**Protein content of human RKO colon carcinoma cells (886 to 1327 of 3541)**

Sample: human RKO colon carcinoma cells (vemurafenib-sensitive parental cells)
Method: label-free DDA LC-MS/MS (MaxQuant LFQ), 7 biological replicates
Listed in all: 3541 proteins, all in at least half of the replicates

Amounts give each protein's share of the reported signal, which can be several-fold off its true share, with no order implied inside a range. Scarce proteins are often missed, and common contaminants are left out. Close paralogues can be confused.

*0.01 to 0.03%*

| gene | protein name |
| --- | --- |
| AASS | Alpha-aminoadipic semialdehyde synthase, mitochondrial |
| ABCD3 | ATP-binding cassette sub-family D member 3 |
| ABCF1 | ATP-binding cassette sub-family F member 1 |
| ACACA | Acetyl-CoA carboxylase 1 |
| ACOT9 | Acyl-coenzyme A thioesterase 9, mitochondrial |
| ACOX1 | Peroxisomal acyl-coenzyme A oxidase 1 |
| ACSL3 | Fatty acid CoA ligase Acsl3 |
| ACTL6A | Actin-like protein 6A |
| ADRM1 | Proteasomal ubiquitin receptor ADRM1 |
| ADSL | Adenylosuccinate lyase |
| ADSS2 | Adenylosuccinate synthetase isozyme 2 |
| AGK | Acylglycerol kinase, mitochondrial |
| AGPS | Alkyldihydroxyacetonephosphate synthase, peroxisomal |
| AKR1A1 | Aldo-keto reductase family 1 member A1 |
| ANKLE2 | Ankyrin repeat and LEM domain-containing protein 2 |
| ANP32E | Acidic leucine-rich nuclear phosphoprotein 32 family member E |
| ANTXR2 | Anthrax toxin receptor 2 |
| ANXA4 | Annexin A4 |
| AP2A1 | AP-2 complex subunit alpha-1 |
| ARF4 | ADP-ribosylation factor 4 |
| ARF5 | ADP-ribosylation factor 5 |
| ARHGEF1 | Rho guanine nucleotide exchange factor 1 |
| ARHGEF2 | Rho guanine nucleotide exchange factor 2 |
| ARRB2 | Beta-arrestin-2 |
| ASPH | Aspartyl/asparaginyl beta-hydroxylase |
| ATAD2 | ATPase family AAA domain-containing protein 2 |
| ATAD3A | ATPase family AAA domain-containing protein 3A |
| ATL3 | Atlastin-3 |
| ATP1B3 | Sodium/potassium-transporting ATPase subunit beta-3 |
| ATP5F1EP2/ATP5F1E | ATP synthase subunit epsilon-like protein, mitochondrial |
| BAZ1B | Tyrosine-protein kinase BAZ1B |
| BCAT2 | Branched-chain-amino-acid aminotransferase, mitochondrial |
| BLMH | Bleomycin hydrolase |
| BLVRA | Biliverdin reductase A |
| BLVRB | Flavin reductase (NADPH) |
| BMS1 | Ribosome biogenesis protein BMS1 homolog |
| BOP1 | Ribosome biogenesis protein BOP1 |
| BPNT1 | 3'(2'),5'-bisphosphate nucleotidase 1 |
| BUD31 | Protein BUD31 homolog |
| BYSL | Bystin |
| BZW1 | eIF5-mimic protein 2 |
| BZW2 | eIF5-mimic protein 1 |
| C11orf98 | Uncharacterized protein C11orf98 |
| C1QBP | Complement component 1 Q subcomponent-binding protein, mitochondrial |
| C2CD2 | C2 domain-containing protein 2 |
| C9orf78 | Splicing factor C9orf78 |
| CALU | Calumenin |
| CAPN1 | Calpain-1 catalytic subunit |
| CAPZA2 | F-actin-capping protein subunit alpha-2 |
| CARM1 | Histone-arginine methyltransferase CARM1 |
| CASP8 | Caspase-8 |
| CAT | Catalase |
| CCAR1 | Cell division cycle and apoptosis regulator protein 1 |
| CCDC124 | Coiled-coil domain-containing protein 124 |
| CD2AP | CD2-associated protein |
| CD44 | CD44 antigen |
| CD9 | CD9 antigen |
| CDK2 | Cyclin-dependent kinase 2 |
| CHCHD3 | MICOS complex subunit MIC19 |
| CHMP4B | Charged multivesicular body protein 4b |
| CHTOP | Chromatin target of PRMT1 protein |
| CIAPIN1 | Anamorsin |
| CKAP4 | Cytoskeleton-associated protein 4 |
| CLIP1 | CAP-Gly domain-containing linker protein 1 |
| CLPTM1 | Putative lipid scramblase CLPTM1 |
| CNN2 | Calponin-2 |
| CNN3 | Calponin-3 |
| CNOT1 | CCR4-NOT transcription complex subunit 1 |
| CNP | 2',3'-cyclic-nucleotide 3'-phosphodiesterase |
| COLGALT1 | Procollagen galactosyltransferase 1 |
| COPS2 | COP9 signalosome complex subunit 2 |
| CPNE1 | Copine-1 |
| CPSF6 | Cleavage and polyadenylation specificity factor subunit 6 |
| CPT1A | Carnitine O-palmitoyltransferase 1, liver isoform |
| CSK | Tyrosine-protein kinase CSK |
| CTNND1 | Catenin delta-1 |
| CUL2 | Cullin-2 |
| CYCS | Cytochrome c |
| DBN1 | Drebrin |
| DCAF13 | DDB1- and CUL4-associated factor 13 |
| DDAH1 | N(G),N(G)-dimethylarginine dimethylaminohydrolase 1 |
| DDX20 | Probable ATP-dependent RNA helicase DDX20 |
| DDX27 | Probable ATP-dependent RNA helicase DDX27 |
| DDX47 | Probable ATP-dependent RNA helicase DDX47 |
| DDX54 | ATP-dependent RNA helicase DDX54 |
| DIMT1 | Dimethyladenosine transferase |
| DNAJC2 | DnaJ homolog subfamily C member 2 |
| DNAJC7 | DnaJ homolog subfamily C member 7 |
| DNAJC9 | DnaJ homolog subfamily C member 9 |
| DNPEP | Aspartyl aminopeptidase |
| DPM1 | Dolichol-phosphate mannosyltransferase subunit 1 |
| ECHDC1 | Ethylmalonyl-CoA decarboxylase |
| EFHD2 | EF-hand domain-containing protein D2 |
| EFL1 | Elongation factor-like GTPase 1 |
| EIF2AK2 | Interferon-induced, double-stranded RNA-activated protein kinase |
| EIF4E | Eukaryotic translation initiation factor 4E |
| ELP1 | Elongator complex protein 1 |
| EMC1 | ER membrane protein complex subunit 1 |
| EMD | Emerin |
| EMG1 | Ribosomal RNA small subunit methyltransferase NEP1 |
| EML4 | Echinoderm microtubule-associated protein-like 4 |
| ERGIC1 | Endoplasmic reticulum-Golgi intermediate compartment protein 1 |
| ERLIN1 | Erlin-1 |
| ETHE1 | Persulfide dioxygenase ETHE1, mitochondrial |
| EXOSC2 | Exosome complex component RRP4 |
| EXOSC4 | Exosome complex component RRP41 |
| EXOSC7 | Exosome complex component RRP42 |
| FAH | Fumarylacetoacetase |
| FARSA | Phenylalanine--tRNA ligase alpha subunit |
| FDPS | Farnesyl pyrophosphate synthase |
| FIP1L1 | Pre-mRNA 3'-end-processing factor FIP1 |
| FKBP11 | Peptidyl-prolyl cis-trans isomerase FKBP11 |
| FKBP3 | Peptidyl-prolyl cis-trans isomerase FKBP3 |
| FKBP5 | Peptidyl-prolyl cis-trans isomerase FKBP5 |
| FKBP8 | Peptidyl-prolyl cis-trans isomerase FKBP8 |
| FLII | Protein flightless-1 homolog |
| FTSJ3 | pre-rRNA 2'-O-ribose RNA methyltransferase FTSJ3 |
| GATAD2A | Transcriptional repressor p66-alpha |
| GET3 | ATPase GET3 |
| GFM1 | Elongation factor G, mitochondrial |
| GIGYF2 | GRB10-interacting GYF protein 2 |
| GLOD4 | Glyoxalase domain-containing protein 4 |
| GLRX3 | Glutaredoxin-3 |
| GNPNAT1 | Glucosamine 6-phosphate N-acetyltransferase |
| GPS1 | COP9 signalosome complex subunit 1 |
| GRSF1 | G-rich sequence factor 1 |
| GSTM3 | Glutathione S-transferase Mu 3 |
| GTF3C5 | General transcription factor 3C polypeptide 5 |
| GYS1 | Glycogen [starch] synthase, muscle |
| H1-0 | Histone H1.0 |
| HGS | Hepatocyte growth factor-regulated tyrosine kinase substrate |
| HMGB3 | High mobility group protein B3 |
| HMGN1 | Non-histone chromosomal protein HMG-14 |
| HNRNPH2 | Heterogeneous nuclear ribonucleoprotein H2 |
| HNRNPH3 | Heterogeneous nuclear ribonucleoprotein H3 |
| HSP90AB2P | Putative heat shock protein HSP 90-beta 2 |
| IARS2 | Isoleucine--tRNA ligase, mitochondrial |
| IDH1 | Isocitrate dehydrogenase [NADP] cytoplasmic |
| IDH3B | Isocitrate dehydrogenase [NAD] subunit beta, mitochondrial |
| IGF2BP3 | Insulin-like growth factor 2 mRNA-binding protein 3 |
| ILKAP | Integrin-linked kinase-associated serine/threonine phosphatase 2C |
| IMPA1 | Inositol monophosphatase 1 |
| KHSRP | Far upstream element-binding protein 2 |
| KIF2A | Kinesin-like protein KIF2A |
| KIF2C | Kinesin-like protein KIF2C |
| KLC2 | Kinesin light chain 2 |
| KPNA3 | Importin subunit alpha-4 |
| KRR1 | KRR1 small subunit processome component homolog |
| LACTB2 | Endoribonuclease LACTB2 |
| LAMP1 | Lysosome-associated membrane glycoprotein 1 |
| LARP4B | La-related protein 4B |
| LAS1L | Ribosomal biogenesis protein LAS1L |
| LIG1 | DNA ligase 1 |
| LRPAP1 | Alpha-2-macroglobulin receptor-associated protein |
| LRRFIP1 | Leucine-rich repeat flightless-interacting protein 1 |
| LSM2 | U6 snRNA-associated Sm-like protein LSm2 |
| LSM4 | U6 snRNA-associated Sm-like protein LSm4 |
| LUC7L3 | Luc7-like protein 3 |
| M6PR | Cation-dependent mannose-6-phosphate receptor |
| MAGOHB | Protein mago nashi homolog 2 |
| MAP2K1 | Dual specificity mitogen-activated protein kinase kinase 1 |
| MAP2K2 | Dual specificity mitogen-activated protein kinase kinase 2 |
| MARCHF5 | E3 ubiquitin-protein ligase MARCHF5 |
| MAT2B | Methionine adenosyltransferase 2 subunit beta |
| MGST1 | Microsomal glutathione S-transferase 1 |
| MOGS | Mannosyl-oligosaccharide glucosidase |
| MPHOSPH10 | U3 small nucleolar ribonucleoprotein protein MPP10 |
| MSH2 | DNA mismatch repair protein Msh2 |
| MSH6 | DNA mismatch repair protein Msh6 |
| MT-CO2 | Cytochrome c oxidase subunit 2 |
| MTHFD2 | Bifunctional methylenetetrahydrofolate dehydrogenase/cyclohydrolase, mitochondrial |
| MTPAP | Poly(A) RNA polymerase, mitochondrial |
| MYDGF | Myeloid-derived growth factor |
| MYL12A/MYL12B/MYL9 | Myosin regulatory light chain 12A |
| MYO1B | Unconventional myosin-Ib |
| NCAPD2 | Condensin complex subunit 1 |
| NCLN | BOS complex subunit NCLN |
| NDUFA10 | NADH dehydrogenase [ubiquinone] 1 alpha subcomplex subunit 10, mitochondrial |
| NDUFA9 | NADH dehydrogenase [ubiquinone] 1 alpha subcomplex subunit 9, mitochondrial |
| NDUFB5 | NADH dehydrogenase [ubiquinone] 1 beta subcomplex subunit 5, mitochondrial |
| NDUFV1 | NADH dehydrogenase [ubiquinone] flavoprotein 1, mitochondrial |
| NHP2 | H/ACA ribonucleoprotein complex subunit 2 |
| NIFK | MKI67 FHA domain-interacting nucleolar phosphoprotein |
| NIPSNAP1 | Protein NipSnap homolog 1 |
| NIT2 | Omega-amidase NIT2 |
| NME1 | Nucleoside diphosphate kinase A |
| NOC3L | Nucleolar complex protein 3 homolog |
| NOC4L | Nucleolar complex protein 4 homolog |
| NOL6 | Nucleolar protein 6 |
| NPM3 | Nucleoplasmin-3 |
| NSF | Vesicle-fusing ATPase |
| NTMT1 | N-terminal Xaa-Pro-Lys N-methyltransferase 1 |
| NUP107 | Nuclear pore complex protein Nup107 |
| NUP133 | Nuclear pore complex protein Nup133 |
| NUP188 | Nucleoporin NUP188 |
| NUP210 | Nuclear pore membrane glycoprotein 210 |
| NUP214 | Nuclear pore complex protein Nup214 |
| NUP50 | Nuclear pore complex protein Nup50 |
| NUP98 | Nuclear pore complex protein Nup98-Nup96 |
| NXF1 | Nuclear RNA export factor 1 |
| OCIAD2 | OCIA domain-containing protein 2 |
| OGDH | 2-oxoglutarate dehydrogenase complex component E1 |
| OSBP | Oxysterol-binding protein 1 |
| PABPN1 | Polyadenylate-binding protein 2 |
| PACSIN2 | Protein kinase C and casein kinase substrate in neurons protein 2 |
| PAPOLA | Poly(A) polymerase alpha |
| PBK | Lymphokine-activated killer T-cell-originated protein kinase |
| PCK2 | Phosphoenolpyruvate carboxykinase [GTP], mitochondrial |
| PCM1 | Pericentriolar material 1 protein |
| PCNP | PEST proteolytic signal-containing nuclear protein |
| PDLIM7 | PDZ and LIM domain protein 7 |
| PDS5A | Sister chromatid cohesion protein PDS5 homolog A |
| PDS5B | Sister chromatid cohesion protein PDS5 homolog B |
| PGM3 | Phosphoacetylglucosamine mutase |
| PHF6 | PHD finger protein 6 |
| PITRM1 | Presequence protease, mitochondrial |
| PLAA | Phospholipase A-2-activating protein |
| PLRG1 | Pleiotropic regulator 1 |
| POLA1 | DNA polymerase alpha catalytic subunit |
| POLDIP3 | Polymerase delta-interacting protein 3 |
| POLR1C | DNA-directed RNA polymerases I and III subunit RPAC1 |
| POLR2A | DNA-directed RNA polymerase II subunit RPB1 |
| POR | NADPH--cytochrome P450 reductase |
| PPME1 | Protein phosphatase methylesterase 1 |
| PPP2R2A | Serine/threonine-protein phosphatase 2A 55 kDa regulatory subunit B alpha isoform |
| PPP6C | Serine/threonine-protein phosphatase 6 catalytic subunit |
| PREP | Prolyl endopeptidase |
| PRPF3 | U4/U6 small nuclear ribonucleoprotein Prp3 |
| PRPF40A | Pre-mRNA-processing factor 40 homolog A |
| PRPS1 | Ribose-phosphate pyrophosphokinase 1 |
| PRRC2C | Protein PRRC2C |
| PSMA5 | Proteasome subunit alpha type-5 |
| PSME1 | Proteasome activator complex subunit 1 |
| PSME3 | Proteasome activator complex subunit 3 |
| PTBP3 | Polypyrimidine tract-binding protein 3 |
| PUM3 | Pumilio homolog 3 |
| PUS7 | Pseudouridylate synthase 7 homolog |
| PWP2 | Periodic tryptophan protein 2 homolog |
| PXN | Paxillin |
| PYCR2 | Pyrroline-5-carboxylate reductase 2 |
| RAB18 | Ras-related protein Rab-18 |
| RAB3GAP1 | Rab3 GTPase-activating protein catalytic subunit |
| RAD23B | UV excision repair protein RAD23 homolog B |
| RAE1 | mRNA export factor RAE1 |
| RANBP1 | Ran-specific GTPase-activating protein |
| RANBP3 | Ran-binding protein 3 |
| RAP1B/RAP1BL | Ras-related protein Rap-1b |
| RBM12 | RNA-binding protein 12 |
| RBM4 | RNA-binding protein 4 |
| RBM8A | RNA-binding protein 8A |
| RFC2 | Replication factor C subunit 2 |
| RFC4 | Replication factor C subunit 4 |
| RFC5 | Replication factor C subunit 5 |
| RHOG | Rho-related GTP-binding protein RhoG |
| RIC8A | Chaperone Ric-8A |
| RIF1 | Telomere-associated protein RIF1 |
| RNPEP | Aminopeptidase B |
| RNPS1 | RNA-binding protein with serine-rich domain 1 |
| ROCK2 | Rho-associated protein kinase 2 |
| RPF2 | Ribosome production factor 2 homolog |
| RPL36A | Large ribosomal subunit protein eL42 |
| RPL7L1 | Ribosomal protein uL30-like |
| RPS12 | Small ribosomal subunit protein eS12 |
| RPS27L | Ribosomal protein eS27-like |
| RPS6KA1 | Ribosomal protein S6 kinase alpha-1 |
| RRBP1 | Ribosome-binding protein 1 |
| RRP1 | Ribosomal RNA processing protein 1 homolog A |
| RRP9 | U3 small nucleolar RNA-interacting protein 2 |
| RRS1 | Ribosome biogenesis regulatory protein homolog |
| RTF1 | RNA polymerase-associated protein RTF1 homolog |
| SAP18 | Histone deacetylase complex subunit SAP18 |
| SAR1A | Small COPII coat GTPase SAR1A |
| SART1 | U4/U6.U5 tri-snRNP-associated protein 1 |
| SCRIB | Protein scribble homolog |
| SDCBP | Syntenin-1 |
| SDHA | Succinate dehydrogenase [ubiquinone] flavoprotein subunit, mitochondrial |
| SEC13 | Protein SEC13 homolog |
| SEC23A | Protein transport protein Sec23A |
| SEC24C | Protein transport protein Sec24C |
| SEC61A1/SEC61A2 | Protein transport protein Sec61 subunit alpha isoform 1 |
| SERPINB9 | Serpin B9 |
| SERPINE1 | Plasminogen activator inhibitor 1 |
| SF3A2 | Splicing factor 3A subunit 2 |
| SF3A3 | Splicing factor 3A subunit 3 |
| SFXN1 | Sideroflexin-1 |
| SH3GL1 | Endophilin-A2 |
| SLC1A5 | Neutral amino acid transporter B(0) |
| SLC25A1 | Tricarboxylate transport protein, mitochondrial |
| SLC25A10 | Mitochondrial dicarboxylate carrier |
| SLC25A13 | Electrogenic aspartate/glutamate antiporter SLC25A13, mitochondrial |
| SLC27A4 | Long-chain fatty acid transport protein 4 |
| SLC3A2 | Amino acid transporter heavy chain SLC3A2 |
| SLIRP | SRA stem-loop-interacting RNA-binding protein, mitochondrial |
| SLK | STE20-like serine/threonine-protein kinase |
| SMAP | Small acidic protein |
| SMCHD1 | Structural maintenance of chromosomes flexible hinge domain-containing protein 1 |
| SMNDC1 | Survival of motor neuron-related-splicing factor 30 |
| SNRPA1 | U2 small nuclear ribonucleoprotein A' |
| SNRPG/SNRPGP15 | Small nuclear ribonucleoprotein G |
| SNX9 | Sorting nexin-9 |
| SPCS2 | Signal peptidase complex subunit 2 |
| SPTLC1 | Serine palmitoyltransferase 1 |
| SQOR | Sulfide:quinone oxidoreductase, mitochondrial |
| SRP54 | Signal recognition particle subunit SRP54 |
| SRP68 | Signal recognition particle subunit SRP68 |
| SRPK1 | SRSF protein kinase 1 |
| SRPRA | Signal recognition particle receptor subunit alpha |
| SRPRB | Signal recognition particle receptor subunit beta |
| SRRM1 | Serine/arginine repetitive matrix protein 1 |
| SRSF11 | Serine/arginine-rich splicing factor 11 |
| SRSF9 | Serine/arginine-rich splicing factor 9 |
| STAT1 | Signal transducer and activator of transcription 1-alpha/beta |
| STAT3 | Signal transducer and activator of transcription 3 |
| STT3A | Dolichyl-diphosphooligosaccharide--protein glycosyltransferase subunit STT3A |
| SUCLG1 | Succinate--CoA ligase [ADP/GDP-forming] subunit alpha, mitochondrial |
| SUGT1 | Protein SGT1 homolog |
| SUMO1 | Small ubiquitin-related modifier 1 |
| SUPT6H | Transcription elongation factor SPT6 |
| SYMPK | Symplekin |
| TBC1D10B | TBC1 domain family member 10B |
| TBCB | Tubulin-folding cofactor B |
| TBRG4 | FAST kinase domain-containing protein 4 |
| TFAM | Transcription factor A, mitochondrial |
| THNSL1 | Threonine synthase-like 1 |
| THUMPD1 | THUMP domain-containing protein 1 |
| TIAL1 | Nucleolysin TIAR |
| TIGAR | Fructose-2,6-bisphosphatase TIGAR |
| TIMM50 | Mitochondrial import inner membrane translocase subunit TIM50 |
| TJP1 | Tight junction protein 1 |
| TMA7 | Translation machinery-associated protein 7 |
| TMED9 | Transmembrane emp24 domain-containing protein 9 |
| TMEM33 | Transmembrane protein 33 |
| TMEM43 | Transmembrane protein 43 |
| TNPO3 | Transportin-3 |
| TPM3 | Tropomyosin alpha-3 chain |
| TPX2 | Targeting protein for Xklp2 |
| TRA2A | Transformer-2 protein homolog alpha |
| TRIM72 | Tripartite motif-containing protein 72 |
| TRIP12 | E3 ubiquitin-protein ligase TRIP12 |
| TSR1 | Pre-rRNA-processing protein TSR1 homolog |
| TXLNG | Gamma-taxilin |
| UBAP2 | Ubiquitin-associated protein 2 |
| UCK2 | Uridine-cytidine kinase 2 |
| UFD1 | Ubiquitin recognition factor in ER-associated degradation protein 1 |
| UGGT1 | UDP-glucose:glycoprotein glucosyltransferase 1 |
| UQCRFS1 | Cytochrome b-c1 complex subunit Rieske, mitochondrial |
| USO1 | General vesicular transport factor p115 |
| USP47 | Ubiquitin carboxyl-terminal hydrolase 47 |
| USP9X | Ubiquitin carboxyl-terminal hydrolase 9X |
| UTP14A | U3 small nucleolar RNA-associated protein 14 homolog A |
| UTP15 | U3 small nucleolar RNA-associated protein 15 homolog |
| UTP18 | U3 small nucleolar RNA-associated protein 18 homolog |
| UTP20 | Small subunit processome component 20 homolog |
| VAV2 | Guanine nucleotide exchange factor VAV2 |
| VPS35 | Vacuolar protein sorting-associated protein 35 |
| VPS4A | Vacuolar protein sorting-associated protein 4A |
| WDHD1 | WD repeat and HMG-box DNA-binding protein 1 |
| WDR3 | WD repeat-containing protein 3 |
| WDR82 | WD repeat-containing protein 82 |
| XAB2 | Pre-mRNA-splicing factor SYF1 |
| XPO7 | Exportin-7 |
| YARS2 | Tyrosine--tRNA ligase, mitochondrial |
| YBX3 | Y-box-binding protein 3 |
| YTHDF2 | YTH domain-containing family protein 2 |
| YTHDF3 | YTH domain-containing family protein 3 |
| YWHAQ | 14-3-3 protein theta |
| ZC3HAV1 | Zinc finger CCCH-type antiviral protein 1 |
| ZFR | Zinc finger RNA-binding protein |
| ZNF207 | BUB3-interacting and GLEBS motif-containing protein ZNF207 |
| ZNF326 | DBIRD complex subunit ZNF326 |

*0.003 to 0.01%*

| gene name | protein |
| --- | --- |
| ACADS | Short-chain specific acyl-CoA dehydrogenase, mitochondrial |
| ANLN | Anillin |
| AP2M1 | AP-2 complex subunit mu |
| BTF3L4 | Transcription factor BTF3 homolog 4 |
| CCZ1/CCZ1B | Vacuolar fusion protein CCZ1 homolog |
| CFL2 | Cofilin-2 |
| CHERP | Calcium homeostasis endoplasmic reticulum protein |
| CORO7 | Coronin-7 |
| CPSF1 | Cleavage and polyadenylation specificity factor subunit 1 |
| CPSF2 | Cleavage and polyadenylation specificity factor subunit 2 |
| CSTF1 | Cleavage stimulation factor subunit 1 |
| CTNNBL1 | Beta-catenin-like protein 1 |
| CUL3 | Cullin-3 |
| DCXR | L-xylulose reductase |
| DDX10 | Probable ATP-dependent RNA helicase DDX10 |
| DHCR24 | Delta(24)-sterol reductase |
| DNAJB11 | DnaJ homolog subfamily B member 11 |
| DYNC1LI1 | Cytoplasmic dynein 1 light intermediate chain 1 |
| EIF4A2 | Eukaryotic initiation factor 4A-II |
| EXOSC3 | Exosome complex component RRP40 |
| FAM91A1 | Protein FAM91A1 |
| GBE1 | 1,4-alpha-glucan-branching enzyme |
| GCLM | Glutamate--cysteine ligase regulatory subunit |
| GGCT | Gamma-glutamylcyclotransferase |
| GLG1 | Golgi apparatus protein 1 |
| GNL1 | Guanine nucleotide-binding protein-like 1 |
| GTF2F2 | General transcription factor IIF subunit 2 |
| HSPA14 | Heat shock 70 kDa protein 14 |
| LGALS1 | Galectin-1 |
| MARS2 | Methionine--tRNA ligase, mitochondrial |
| MDC1 | Mediator of DNA damage checkpoint protein 1 |
| MLEC | Malectin |
| MRI1 | Methylthioribose-1-phosphate isomerase |
| MRPL39 | Large ribosomal subunit protein mL39 |
| MVP | Major vault protein |
| NAE1 | NEDD8-activating enzyme E1 regulatory subunit |
| NEPRO | Nucleolus and neural progenitor protein |
| NFKB2 | Nuclear factor NF-kappa-B p100 subunit |
| NOL10 | Nucleolar protein 10 |
| NRBP1 | Nuclear receptor-binding protein |
| NT5DC1 | 5'-nucleotidase domain-containing protein 1 |
| NUFIP2 | FMR1-interacting protein NUFIP2 |
| NUP160 | Nuclear pore complex protein Nup160 |
| NUP88 | Nuclear pore complex protein Nup88 |
| PAPSS1 | Bifunctional 3'-phosphoadenosine 5'-phosphosulfate synthase 1 |
| PLCB3 | 1-phosphatidylinositol 4,5-bisphosphate phosphodiesterase beta-3 |
| PLIN2 | Perilipin-2 |
| PRPSAP1 | Phosphoribosyl pyrophosphate synthase-associated protein 1 |
| PTPN11 | Tyrosine-protein phosphatase non-receptor type 11 |
| RFC3 | Replication factor C subunit 3 |
| RHEB | GTP-binding protein Rheb |
| SDHB | Succinate dehydrogenase [ubiquinone] iron-sulfur subunit, mitochondrial |
| SEH1L | Nucleoporin SEH1 |
| SMARCC2 | SWI/SNF complex subunit SMARCC2 |
| SNU13 | NHP2-like protein 1 |
| SOD1 | Superoxide dismutase [Cu-Zn] |
| SQSTM1 | Sequestosome-1 |
| SRFBP1 | Serum response factor-binding protein 1 |
| SRSF5 | Serine/arginine-rich splicing factor 5 |
| STXBP1 | Syntaxin-binding protein 1 |
| TAF15 | TATA-binding protein-associated factor 2N |
| TBL2 | Transducin beta-like protein 2 |
| TCERG1 | Transcription elongation regulator 1 |
| TMEM70 | Transmembrane protein 70, mitochondrial |
| TRNT1 | CCA tRNA nucleotidyltransferase 1, mitochondrial |
| UBE2S | Ubiquitin-conjugating enzyme E2 S |
| UBTF | Nucleolar transcription factor 1 |
| USP39 | Ubiquitin carboxyl-terminal hydrolase 39 |
| WDR12 | Ribosome biogenesis protein WDR12 |
| WDR75 | WD repeat-containing protein 75 |
| YES1 | Tyrosine-protein kinase Yes |
| ZNF451 | E3 SUMO-protein ligase ZNF451 |